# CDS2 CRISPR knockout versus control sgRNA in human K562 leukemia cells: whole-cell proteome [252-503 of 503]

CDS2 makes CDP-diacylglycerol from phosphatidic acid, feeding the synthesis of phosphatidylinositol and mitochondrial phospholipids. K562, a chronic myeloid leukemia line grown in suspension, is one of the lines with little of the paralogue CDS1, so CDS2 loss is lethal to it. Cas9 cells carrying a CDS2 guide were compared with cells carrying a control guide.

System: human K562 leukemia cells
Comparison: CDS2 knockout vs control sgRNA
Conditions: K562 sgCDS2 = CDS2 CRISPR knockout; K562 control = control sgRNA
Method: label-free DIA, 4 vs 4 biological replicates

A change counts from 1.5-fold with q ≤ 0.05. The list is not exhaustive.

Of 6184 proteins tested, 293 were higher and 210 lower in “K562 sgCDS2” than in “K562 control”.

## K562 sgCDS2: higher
AGPAT1, 1-acyl-sn-glycerol-3-phosphate acyltransferase alpha — 1.8×
LPCAT1, Lysophosphatidylcholine acyltransferase 1 — 1.8×
BRI3BP, BRI3-binding protein — 1.8×
HSD17B7, 3-keto-steroid reductase/17-beta-hydroxysteroid dehydrogenase 7 — 1.8×
ECD, Protein ecdysoneless homolog — 1.8×
ZNF706, Zinc finger protein 706 — 1.8×
KRT8, Keratin, type II cytoskeletal 8 — 1.8×
DDIT3, DNA damage-inducible transcript 3 protein — 1.8×
SERINC3, Serine incorporator 3 — 1.8×
CDCP1, CUB domain-containing protein 1 — 1.8×
CD55, Complement decay-accelerating factor — 1.8×
TM7SF2, Delta(14)-sterol reductase TM7SF2 — 1.8×
LTV1, Protein LTV1 homolog — 1.8×
CYB5B, Cytochrome b5 type B — 1.8×
PCSK9, Proprotein convertase subtilisin/kexin type 9 — 1.8×
ADNP2, Activity-dependent neuroprotector homeobox protein 2 — 1.8×
ME1, NADP-dependent malic enzyme — 1.8×
RIOK2, Serine/threonine-protein kinase RIO2 — 1.8×
ALAS1, 5-aminolevulinate synthase, non-specific, mitochondrial — 1.8×
TMEM164, Transmembrane protein 164 — 1.8×
CDC20, Cell division cycle protein 20 homolog — 1.7×
CLK3, Dual specificity protein kinase CLK3 — 1.7×
TMUB2, Transmembrane and ubiquitin-like domain-containing protein 2 — 1.7×
TNFRSF10B, Tumor necrosis factor receptor superfamily member 10B — 1.7×
ZBTB43, Zinc finger and BTB domain-containing protein 43 — 1.7×
TUBB4A, Tubulin beta-4A chain — 1.7×
TM9SF3, Transmembrane 9 superfamily member 3 — 1.7×
TIMM17A, Mitochondrial import inner membrane translocase subunit Tim17-A — 1.7×
OSTC, Oligosaccharyltransferase complex subunit OSTC — 1.7×
PLOD1, Procollagen-lysine,2-oxoglutarate 5-dioxygenase 1 — 1.7×
EBP, 3-beta-hydroxysteroid-Delta(8),Delta(7)-isomerase — 1.7×
CT47A1, Cancer/testis antigen 47A — 1.7×
DCAF4L2, DDB1- and CUL4-associated factor 4-like protein 2 — 1.7×
S100A13, Protein S100-A13 — 1.7×
HSPA13, Heat shock 70 kDa protein 13 — 1.7×
VEZT, Vezatin — 1.7×
TIMM10B, Mitochondrial import inner membrane translocase subunit Tim10 B — 1.7×
POM121, Nuclear envelope pore membrane protein POM 121 — 1.7×
SEC24D, Protein transport protein Sec24D — 1.7×
RCN3, Reticulocalbin-3 — 1.7×
SPATS2L, SPATS2-like protein — 1.7×
CALCOCO2, Calcium-binding and coiled-coil domain-containing protein 2 — 1.7×
RSRC2, Arginine/serine-rich coiled-coil protein 2 — 1.7×
CA13, Carbonic anhydrase 13 — 1.7×
MAGED2, Melanoma-associated antigen D2 — 1.7×
TMEM87A, Transmembrane protein 87A — 1.7×
PTGS1, Prostaglandin G/H synthase 1 — 1.7×
CPT1A, Carnitine O-palmitoyltransferase 1, liver isoform — 1.7×
SYVN1, E3 ubiquitin-protein ligase synoviolin — 1.7×
CRMP1/DPYSL2, Dihydropyrimidinase-related protein 1 — 1.7×
RETREG2, Reticulophagy regulator 2 — 1.7×
SEC62, Translocation protein SEC62 — 1.7×
SREK1, Splicing regulatory glutamine/lysine-rich protein 1 — 1.7×
SPTY2D1, Protein SPT2 homolog — 1.7×
PNO1, RNA-binding protein PNO1 — 1.6×
HECTD1, E3 ubiquitin-protein ligase HECTD1 — 1.6×
ATP6V0A2, V-type proton ATPase 116 kDa subunit a 2 — 1.6×
GSN, Gelsolin — 1.6×
OSBPL9, Oxysterol-binding protein-related protein 9 — 1.6×
MTERF4, Transcription termination factor 4, mitochondrial — 1.6×
ARHGAP25, Rho GTPase-activating protein 25 — 1.6×
FNDC3B, Fibronectin type III domain-containing protein 3B — 1.6×
NSA2, Ribosome biogenesis protein NSA2 homolog — 1.6×
SRFBP1, Serum response factor-binding protein 1 — 1.6×
ZNF106, Zinc finger protein 106 — 1.6×
SRPRB, Signal recognition particle receptor subunit beta — 1.6×
DHX37, Probable ATP-dependent RNA helicase DHX37 — 1.6×
IFNGR1, Interferon gamma receptor 1 — 1.6×
HSPG2, Basement membrane-specific heparan sulfate proteoglycan core protein — 1.6×
NUP133, Nuclear pore complex protein Nup133 — 1.6×
ATF6, Cyclic AMP-dependent transcription factor ATF-6 alpha — 1.6×
TMEM205, Transmembrane protein 205 — 1.6×
TRPS1, Zinc finger transcription factor Trps1 — 1.6×
CLPTM1, Putative lipid scramblase CLPTM1 — 1.6×
PJA2, E3 ubiquitin-protein ligase Praja-2 — 1.6×
RAB33B, Ras-related protein Rab-33B — 1.6×
SMIM12, Small integral membrane protein 12 — 1.6×
TXNDC15, Thioredoxin domain-containing protein 15 — 1.6×
TMEM208, Transmembrane protein 208 — 1.6×
TPST2, Protein-tyrosine sulfotransferase 2 — 1.6×
NOB1, RNA-binding protein NOB1 — 1.6×
PDLIM4, PDZ and LIM domain protein 4 — 1.6×
HSP90B1, Endoplasmin — 1.6×
SERPINF1, Pigment epithelium-derived factor — 1.6×
ALG2, Alpha-1,3/1,6-mannosyltransferase ALG2 — 1.6×
OXCT1, Succinyl-CoA:3-ketoacid coenzyme A transferase 1, mitochondrial — 1.6×
CDC6, Cell division control protein 6 homolog — 1.6×
ALDOC, Fructose-bisphosphate aldolase C — 1.6×
MAP1LC3B2/MAP1LC3B, Microtubule-associated protein 1 light chain 3 beta 2 — 1.6×
KRT18, Keratin, type I cytoskeletal 18 — 1.6×
TMEM167A, Protein kish-A — 1.6×
SH2D2A, SH2 domain-containing protein 2A — 1.6×
FDPS, Farnesyl pyrophosphate synthase — 1.6×
FAM177A1, Protein FAM177A1 — 1.6×
DDX24, ATP-dependent RNA helicase DDX24 — 1.6×
RBM19, Probable RNA-binding protein 19 — 1.6×
ATXN7L2, Ataxin-7-like protein 2 — 1.6×
EVI2B, Protein EVI2B — 1.6×
BPNT2, Golgi-resident adenosine 3',5'-bisphosphate 3'-phosphatase — 1.6×
LRIG2, Leucine-rich repeats and immunoglobulin-like domains protein 2 — 1.6×
TAX1BP3, Tax1-binding protein 3 — 1.6×
ATL2, Atlastin-2 — 1.6×
GLMP, Glycosylated lysosomal membrane protein — 1.6×
MGAT1, Alpha-1,3-mannosyl-glycoprotein 2-beta-N-acetylglucosaminyltransferase — 1.6×
P4HA1, Prolyl 4-hydroxylase subunit alpha-1 — 1.6×
ACOT8, Acyl-coenzyme A thioesterase 8 — 1.6×
NOTCH1/NOTCH2, Neurogenic locus notch homolog protein 1 — 1.6×
RLF, Zinc finger protein Rlf — 1.6×
GALNT9, Polypeptide N-acetylgalactosaminyltransferase 9 — 1.6×
TEX264, Testis-expressed protein 264 — 1.6×
MAGT1, Dolichyl-diphosphooligosaccharide--protein glycosyltransferase subunit MAGT1 — 1.6×
PRNP, Major prion protein — 1.6×
EHD4, EH domain-containing protein 4 — 1.6×
MAPK8IP3, C-Jun-amino-terminal kinase-interacting protein 3 — 1.6×
LRIF1, Ligand-dependent nuclear receptor-interacting factor 1 — 1.6×
MCOLN3, Mucolipin-3 — 1.6×
TMEM186, Transmembrane protein 186 — 1.6×
CST3, Cystatin-C — 1.5×
ZBTB38, Zinc finger and BTB domain-containing protein 38 — 1.5×
PIGBOS1, Protein PIGBOS1 — 1.5×
ELOVL5, Very long chain fatty acid elongase 5 — 1.5×
SSR1, Translocon-associated protein subunit alpha — 1.5×
AHCYL2, Adenosylhomocysteinase 3 — 1.5×
CWC25, Pre-mRNA-splicing factor CWC25 homolog — 1.5×
DAD1, Dolichyl-diphosphooligosaccharide--protein glycosyltransferase subunit DAD1 — 1.5×
NUP107, Nuclear pore complex protein Nup107 — 1.5×
NUP155, Nuclear pore complex protein Nup155 — 1.5×
NUP160, Nuclear pore complex protein Nup160 — 1.5×
FHIP2A, FHF complex subunit HOOK interacting protein 2A — 1.5×
MT-ATP8, ATP synthase F(0) complex subunit 8 — 1.5×
IKBIP, Inhibitor of nuclear factor kappa-B kinase-interacting protein — 1.5×
PCDHA10, Protocadherin alpha-10 — 1.5×
SLC39A1, Zinc transporter ZIP1 — 1.5×
ARG2, Arginase-2, mitochondrial — 1.5×
MAGEC1, Melanoma-associated antigen C1 — 1.5×
BYSL, Bystin — 1.5×
ARL1, ADP-ribosylation factor-like protein 1 — 1.5×
AHCYL1, S-adenosylhomocysteine hydrolase-like protein 1 — 1.5×
SLC38A2, Sodium-coupled neutral amino acid symporter 2 — 1.5×
CERS5, Ceramide synthase 5 — 1.5×
MDC1, Mediator of DNA damage checkpoint protein 1 — 1.5×
SPTLC2, Serine palmitoyltransferase 2 — 1.5×
NSDHL, Sterol-4-alpha-carboxylate 3-dehydrogenase, decarboxylating — 1.5×
SRSF11, Serine/arginine-rich splicing factor 11 — 1.5×
TMEM237, Transmembrane protein 237 — 1.5×
GPR108, Protein GPR108 — 1.5×
ADGRE5, Adhesion G protein-coupled receptor E5 — 1.5×
STX6, Syntaxin-6 — 1.5×
ERGIC2, Endoplasmic reticulum-Golgi intermediate compartment protein 2 — 1.5×
TMUB1, Transmembrane and ubiquitin-like domain-containing protein 1 — 1.5×
PNPLA8, Calcium-independent phospholipase A2-gamma — 1.5×
SMPD4, Sphingomyelin phosphodiesterase 4 — 1.5×
GOLGA2, Golgin subfamily A member 2 — 1.5×
TMED2, Transmembrane emp24 domain-containing protein 2 — 1.5×
MOSPD2, Motile sperm domain-containing protein 2 — 1.5×
ATP5MF, ATP synthase F(0) complex subunit f, mitochondrial — 1.5×
IDI1, Isopentenyl-diphosphate Delta-isomerase 1 — 1.5×
FAM210B, Protein FAM210B, mitochondrial — 1.5×
CD151, CD151 antigen — 1.5×
STT3B, Dolichyl-diphosphooligosaccharide--protein glycosyltransferase subunit STT3B — 1.5×
USP20, Ubiquitin carboxyl-terminal hydrolase 20 — 1.5×
ZFYVE16, Zinc finger FYVE domain-containing protein 16 — 1.5×
DHRS4, Dehydrogenase/reductase SDR family member 4 — 1.5×

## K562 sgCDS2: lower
CLGN, Calmegin — 1.7×
ANPEP, Aminopeptidase N — 1.7×
PGPEP1, Pyroglutamyl-peptidase 1 — 1.7×
GP1BB, Platelet glycoprotein Ib beta chain — 1.7×
RAB3IP, Rab-3A-interacting protein — 1.7×
LDLRAP1, Low density lipoprotein receptor adapter protein 1 — 1.7×
GNAO1, Guanine nucleotide-binding protein G(o) subunit alpha — 1.7×
APOL2, Apolipoprotein L2 — 1.7×
LRRC8D, Volume-regulated anion channel subunit LRRC8D — 1.7×
SCLY, Selenocysteine lyase — 1.7×
MKRN3, E3 ubiquitin-protein ligase makorin-3 — 1.7×
POFUT1, GDP-fucose protein O-fucosyltransferase 1 — 1.6×
SOCS2, Suppressor of cytokine signaling 2 — 1.6×
ANGEL2, Protein angel homolog 2 — 1.6×
SELENOF, Selenoprotein F — 1.6×
PRSS21, Testisin — 1.6×
KIF18B, Kinesin-like protein KIF18B — 1.6×
CTH, Cystathionine gamma-lyase — 1.6×
CARD9, Caspase recruitment domain-containing protein 9 — 1.6×
DHFR, Dihydrofolate reductase — 1.6×
FCSK, L-fucose kinase — 1.6×
ASF1B, Histone chaperone ASF1B — 1.6×
RNF31, E3 ubiquitin-protein ligase RNF31 — 1.6×
SDF4, 45 kDa calcium-binding protein — 1.6×
CHID1, Chitinase domain-containing protein 1 — 1.6×
CLCC1, Chloride channel CLIC-like protein 1 — 1.6×
ABL1, Tyrosine-protein kinase ABL1 — 1.6×
TCEA1, Transcription elongation factor A protein 1 — 1.6×
FBXO4, F-box only protein 4 — 1.6×
PTPN18, Tyrosine-protein phosphatase non-receptor type 18 — 1.6×
PDE6D, Retinal rod rhodopsin-sensitive cGMP 3',5'-cyclic phosphodiesterase subunit delta — 1.6×
DNAJC12, DnaJ homolog subfamily C member 12 — 1.6×
CSNK1E, Casein kinase I isoform epsilon — 1.6×
ITPR1, Inositol 1,4,5-trisphosphate-gated calcium channel ITPR1 — 1.6×
TAOK2, Serine/threonine-protein kinase TAO2 — 1.6×
MTFR1L, Mitochondrial fission regulator 1-like — 1.6×
C6orf47, Uncharacterized protein C6orf47 — 1.6×
MNX1, Motor neuron and pancreas homeobox protein 1 — 1.6×
MRTFB, Myocardin-related transcription factor B — 1.6×
ZNF770, Zinc finger protein 770 — 1.6×
STAT5A, Signal transducer and activator of transcription 5A — 1.6×
ERCC6, DNA excision repair protein ERCC-6 — 1.6×
ITGB1, Integrin beta-1 — 1.6×
C5orf24, UPF0461 protein C5orf24 — 1.6×
ATAD1, Outer mitochondrial transmembrane helix translocase — 1.6×
ALDH1L1, Cytosolic 10-formyltetrahydrofolate dehydrogenase — 1.6×
PPM1H, Protein phosphatase 1H — 1.6×
TSPAN31, Tetraspanin-31 — 1.6×
ARL6IP4, ADP-ribosylation factor-like protein 6-interacting protein 4 — 1.6×
GALM, Galactose mutarotase — 1.6×
RECQL4, ATP-dependent DNA helicase Q4 — 1.6×
COMTD1, Catechol O-methyltransferase domain-containing protein 1 — 1.6×
FOXO3, Forkhead box protein O3 — 1.5×
SLC20A2, Sodium-dependent phosphate transporter 2 — 1.5×
TGOLN2, Trans-Golgi network integral membrane protein 2 — 1.5×
GOLIM4, Golgi integral membrane protein 4 — 1.5×
MVB12A, Multivesicular body subunit 12A — 1.5×
TOR4A, Torsin-4A — 1.5×
ENOX2, Ecto-NOX disulfide-thiol exchanger 2 — 1.5×
GPRIN1, G protein-regulated inducer of neurite outgrowth 1 — 1.5×
POGLUT1, Protein O-glucosyltransferase 1 — 1.5×
TSPAN14, Tetraspanin-14 — 1.5×
PTDSS2, Phosphatidylserine synthase 2 — 1.5×
GAB2, GRB2-associated-binding protein 2 — 1.5×
CHAC2, Glutathione-specific gamma-glutamylcyclotransferase 2 — 1.5×
ITPKA, Inositol-trisphosphate 3-kinase A — 1.5×
PTPRC, Receptor-type tyrosine-protein phosphatase C — 1.5×
ENGASE, Cytosolic endo-beta-N-acetylglucosaminidase — 1.5×
TBL1X/TBL1Y, F-box-like/WD repeat-containing protein TBL1X — 1.5×
CIB1, Calcium and integrin-binding protein 1 — 1.5×
NUDT6, Nucleoside diphosphate-linked moiety X motif 6 — 1.5×
DPY19L1, Protein C-mannosyl-transferase DPY19L1 — 1.5×
LYN, Tyrosine-protein kinase Lyn — 1.5×
EIF4EBP1, Eukaryotic translation initiation factor 4E-binding protein 1 — 1.5×
METTL26, Methyltransferase-like 26 — 1.5×
PPT1, Palmitoyl-protein thioesterase 1 — 1.5×
HOXB4, Homeobox protein Hox-B4 — 1.5×
TMEM63B, Mechanosensitive cation channel TMEM63B — 1.5×
FANCG, Fanconi anemia group G protein — 1.5×
CNTRL, Centriolin — 1.5×
DHRS11, Dehydrogenase/reductase SDR family member 11 — 1.5×
GMEB1, Glucocorticoid modulatory element-binding protein 1 — 1.5×
ZFAND1, AN1-type zinc finger protein 1 — 1.5×
PAN2, PAN2-PAN3 deadenylation complex catalytic subunit PAN2 — 1.5×
NSFL1C, NSFL1 cofactor p47 — 1.5×
FKBP2, Peptidyl-prolyl cis-trans isomerase FKBP2 — 1.5×
PPM1E, Protein phosphatase 1E — 1.5×
SEPTIN4, Septin-4 — 1.5×
EI24, Etoposide-induced protein 2.4 homolog — 1.5×